# Phospholipid species in vehicle-treated human MCF-7 breast cancer cells

MCF-7 is an estrogen receptor-positive luminal breast cancer cell line. Here the cells were kept in DMSO vehicle for seven days, as the untreated reference for an endocrine and CDK4/6 inhibitor study. Lipids were extracted with dichloromethane and methanol and measured by direct-infusion shotgun lipidomics, which covers phosphatidylcholines, phosphatidylethanolamines, their lyso forms and ether-linked PE species.

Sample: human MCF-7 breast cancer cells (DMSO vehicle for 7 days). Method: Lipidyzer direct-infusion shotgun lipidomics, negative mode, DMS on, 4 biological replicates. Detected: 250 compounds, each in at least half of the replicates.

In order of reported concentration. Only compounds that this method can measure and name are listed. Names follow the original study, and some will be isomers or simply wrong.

1. PC 16:0_18:1
2. PC 18:1_18:1
3. PE 18:1_18:1
4. PC 16:0_16:1
5. PC 16:1_18:1
6. PE 18:0_20:4
7. PE 18:0_18:1
8. PC 16:0_16:0
9. PE 18:1_20:4
10. PE 16:0_18:1
11. PC 18:0_18:1
12. PC 14:0_16:0
13. PC 14:0_18:1
14. PC 18:1_20:4
15. PE 18:1_16:1
16. PC 14:0_16:1
17. PC 16:0_20:4
18. PC 16:1_18:0
19. PE 16:0_20:4
20. PC 16:0_18:2
21. PE 22:0_18:1
22. PC 18:1_18:2
23. PE 18:1_18:2
24. PC 18:0_20:4
25. PC 14:0_14:0
26. PE 16:0_16:1
27. PC 16:0_18:0
28. PE 18:1_22:5
29. PE 18:0_22:5
30. PE 18:0_18:2
31. PE 18:0_20:3
32. PC 17:0_18:1
33. PC 15:0_18:1
34. PE 18:1_20:3
35. PE 18:0_16:1
36. PE 18:1_22:4
37. PE 18:0_22:4
38. PE 16:0_22:5
39. PC 17:0_16:1
40. PE 18:0_22:6
41. PC 18:1_20:1
42. PC 14:0_18:0
43. PC 18:0_18:2
44. PC 16:0_20:3
45. PE 18:1_22:6
46. PC 18:1_20:0
47. PC 16:0_22:5
48. PE 18:1_20:1
49. PC 18:2_16:1
50. PC 15:0_16:1
51. PE P-16:0_20:4
52. PC 18:1_20:3
53. PC 18:0_18:0
54. PE O-18:0_18:1
55. PE P-18:0_18:1
56. LPE 18:0
57. PC 18:1_22:5
58. PE 16:0_18:2
59. PE 16:0_22:4
60. PC 16:0_22:4
61. PE P-18:0_20:4
62. PC 16:0_20:1
63. LPC 16:0
64. PE P-18:1_20:4
65. PE P-16:0_18:1
66. PE 18:0_18:0
67. LPE 18:1
68. PC 18:1_22:4
69. PE O-18:0_20:4
70. PE 16:0_22:6
71. PC 18:1_22:6
72. PC 16:0_22:6
73. PC 14:0_18:2
74. PE 18:0_20:5
75. PC 18:2_20:4
76. PE 16:0_20:3
77. LPC 18:1
78. PE 14:0_18:1
79. PC 14:0_20:4
80. PC 12:0_18:1
81. LPE 16:0
82. PE 17:0_20:4
83. PC 16:1_20:0
84. PE 17:0_18:1
85. PC 17:0_20:4
86. PE P-18:1_18:1
87. PC 18:1_20:2
88. PE 18:1_20:5
89. PE 16:0_16:0
90. PC 18:2_20:1
91. PC 18:0_20:3
92. PE 18:2_16:1
93. PE 18:0_16:0
94. PC 14:1_18:1
95. PC 18:0_22:5
96. PC 16:0_20:2
97. PE 18:1_20:2
98. PC 17:0_18:2
99. PC 17:0_18:3
100. PC 12:0_16:0
101. PE 18:2_20:4
102. PC 17:0_20:3
103. PE P-18:0_16:1
104. PC 18:2_18:2
105. LPC 18:0
106. PC 18:0_22:6
107. PE P-16:0_22:5
108. PC 18:1_20:5
109. PE P-18:1_16:1
110. PE P-16:0_16:1
111. PE O-18:0_16:1
112. PE 18:0_20:2
113. PC 12:0_18:0
114. PC 18:0_22:4
115. LPC 16:1
116. PC 20:0_20:4
117. PC 12:0_16:1
118. PE 18:1_22:1
119. PC 14:1_17:0
120. PC 17:0_22:6
121. PE 18:0_20:1
122. PC 16:0_20:5
123. PE 15:0_18:1
124. PC 17:0_20:5; found in 3 of 4
125. PE P-16:0_18:2
126. PC 14:0_20:1
127. PC 16:0_18:3
128. PC 15:0_18:2
129. PE 18:1_14:1
130. PE 18:0_17:0
131. PE 17:0_22:2
132. LPE 16:1
133. PC 18:1_18:3
134. PC 17:0_22:5
135. PE 17:0_22:5
136. PE 17:0_22:6
137. PC 18:0_20:1
138. PC 14:0_22:5
139. PE 14:0_20:4
140. PE 16:0_20:5
141. PE 14:0_16:1
142. PE 17:0_22:4
143. PE P-16:0_20:3
144. PC 15:0_20:4
145. PE O-16:0_18:1
146. PE P-16:1_18:1
147. PC 17:0_22:4
148. PE P-18:0_18:2
149. PE P-18:0_22:5
150. PC 14:1_18:0
151. PE 16:0_20:1
152. PC 18:1_22:2
153. PE 18:1_18:3
154. PE 18:1_22:2
155. PC 14:0_20:3
156. PE P-18:0_18:0
157. PE P-18:0_16:0
158. PE O-18:0_22:5
159. PE P-16:0_22:4
160. PC 18:2_20:3
161. PC 18:0_20:5
162. PE P-16:0_22:6
163. PE P-18:1_22:5
164. PE 18:0_15:0
165. PC 18:0_20:2
166. PC 18:2_20:0
167. PE P-18:1_16:0
168. PE 18:0_18:3
169. PC 16:0_22:2
170. PC 18:1_22:1
171. PC 18:0_20:0
172. PE 16:0_17:0
173. PE 17:0_20:3
174. PE 17:0_16:1
175. PE O-18:0_18:2
176. PE 18:0_14:1
177. PE P-14:0_18:1
178. PE 16:0_20:2
179. PE 18:2_20:1
180. PE P-18:0_20:3
181. PE 18:2_18:2
182. PC 18:2_20:2
183. PE P-18:1_18:2
184. PE 18:0_22:2
185. PE O-16:0_20:4
186. PE 14:0_16:0
187. PE O-18:0_18:0
188. PE O-18:0_22:4
189. PC 14:0_20:2
190. PE 15:0_16:0
191. PE P-18:1_20:3
192. PE O-18:0_16:0
193. PE P-18:0_22:4
194. PC 16:0_22:1
195. PE O-18:0_20:3
196. PE P-18:0_22:6
197. PE 18:2_22:5
198. PE O-18:0_22:6
199. PC 14:1_20:0
200. PC 12:0_14:1
201. PE 14:0_22:5
202. PE P-18:1_22:6
203. PE P-16:0_16:0
204. PC 15:0_20:3; found in 2 of 4
205. PE P-18:1_22:4
206. PC 18:0_18:3; found in 3 of 4
207. PE 18:0_14:0
208. PE 15:0_20:4; found in 3 of 4
209. PE 14:0_18:2
210. PE 16:0_18:3
211. LPE 18:2
212. PE P-16:0_18:0
213. PE P-18:0_20:5
214. PE 17:0_20:2
215. PE 18:2_22:4
216. PC 12:0_18:2; found in 3 of 4
217. PE 15:0_16:1
218. LPE 20:1
219. PE 18:2_20:3
220. PE 17:0_18:2
221. PE 18:2_14:1
222. PE 14:1_16:0
223. PE O-16:0_16:1
224. PE 14:0_22:6
225. PE 14:0_22:4
226. PE P-16:0_20:5
227. LPE 20:4
228. PE P-18:1_18:0
229. LPE 17:0
230. PE P-18:1_20:5
231. LPC 18:2; found in 2 of 4
232. PE P-18:0_20:1
233. PE 16:0_22:2
234. PE O-18:0_20:5; found in 3 of 4
235. PE O-16:0_22:5; found in 3 of 4
236. LPC 20:4; found in 2 of 4
237. PE O-16:0_16:0
238. PE 18:2_20:2
239. PE O-16:0_18:2
240. PE 14:0_20:3; found in 3 of 4
241. PC 20:0_20:3; found in 2 of 4
242. PE 16:0_22:1; found in 3 of 4
243. PE P-14:0_18:0; found in 3 of 4
244. PE O-18:0_20:1
245. PE P-18:2_20:4; found in 3 of 4
246. PE O-16:0_18:0; found in 3 of 4
247. PE 15:0_22:5; found in 2 of 4
248. PE 15:0_22:4; found in 2 of 4
249. PE P-16:0_20:1
250. LPE 20:3; found in 2 of 4

PC 16:0_18:1, PC 18:1_18:1 and PE 18:1_18:1 lead the list, so oleate-rich species dominate the membrane phospholipids measured. Plasmalogen and other ether-linked PE species carrying arachidonate or docosapentaenoate sit well down the ranking. The panel is limited to PC, PE, LPC and LPE, and fatty acid pairings are assigned from fragment ions.